Title: Mus musculus Deoxyribonuclease gamma (Dnase1l3)

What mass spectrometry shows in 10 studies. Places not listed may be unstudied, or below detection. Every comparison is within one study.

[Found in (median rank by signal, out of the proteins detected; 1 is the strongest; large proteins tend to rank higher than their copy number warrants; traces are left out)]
* liver endothelial cells [rank 2500 of 4100 (1 study)]
* liver sinusoidal endothelial cells [rank 3700 of 6500 (1 study)]
* liver [rank 4800 of 6900 (2 studies, 3400 to 6100)]

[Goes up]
* 5 days after Trypanosoma brucei brucei infection vs before infection, in haptoglobin-knockout mice — blood plasma of haptoglobin-knockout mice — quantified only in Hp-/-, infected (n=4)
* Foxn1 overexpression vs GFP control, both in normoxia — cultured mouse keratinocytes co-cultured with dermal fibroblasts — 2.9x
* Foxn1 overexpression vs GFP control, both in hypoxia — cultured mouse keratinocytes co-cultured with dermal fibroblasts — 1.8x
* bafilomycin A1 vs mock — MutuDC dendritic cell line from mouse — quantified only in BafA1 (n=3)
* IFN-γ activation vs resting — phagosomes isolated from RAW264.7 mouse macrophages — 2.5x (n=3)
* proximal tubule megalin deletion vs Cre-negative control, before cardiac arrest and CPR — 24 h urine collections from adult LRP2(fl/fl);apoE-Cre mice — 8.4x (n=2)

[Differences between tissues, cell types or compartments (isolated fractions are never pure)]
* cTECs vs mTECs — Mus musculus — 1.8x lower (n=3)